**Sus scrofa HMGCS1 (Hydroxymethylglutaryl-CoA synthase)**

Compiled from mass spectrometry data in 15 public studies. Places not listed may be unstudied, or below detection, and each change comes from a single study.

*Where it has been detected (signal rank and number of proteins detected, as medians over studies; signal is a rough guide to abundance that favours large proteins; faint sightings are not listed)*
stomach fundus; #490 of 2400 (1 study)
pancreatic ductal organoids; #1000 of 8300 (1 study)
cecum; #690 of 3500 (1 study)
cerebral cortex; #860 of 4600 (1 study)
jejunum (Sus scrofa domesticus with Porcine epidemic diarrhea virus); #480 of 1300 (1 study)
anterior pituitary cells; #1100 of 6400 (1 study)
liver; #910 of 3700 (2 studies, 600 to 1200)
duodenum; #990 of 3500 (1 study)
caudate nucleus; #1300 of 5100 (1 study)
jejunum; #760 of 1300 (1 study)
peripheral blood mononuclear cells; #1100 of 2800 (1 study)
endometrium; #1700 of 5100 (1 study)
IPEC-J2 cells; #1100 of 2000 (1 study)
IPEC-J2 cells (Sus scrofa with Salmonella enterica); #1300 of 2100 (1 study)
distal colon; #1700 of 3200 (1 study)
skeletal muscle; #1700 of 3000 (1 study)
stomach pylorus; #1900 of 3000 (1 study)
proximal colon; #2100 of 3500 (1 study)
pancreas; #3100 of 6500 (2 studies, 2300 to 4000)
lung; #3900 of 6100 (1 study)

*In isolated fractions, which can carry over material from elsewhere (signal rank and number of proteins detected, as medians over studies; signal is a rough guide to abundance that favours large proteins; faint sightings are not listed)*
liver, cytosol; #250 of 1300 (1 study)

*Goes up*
jejunum of 7-day-old piglets | PEDV infection vs uninfected control | 2.2-fold (n=7)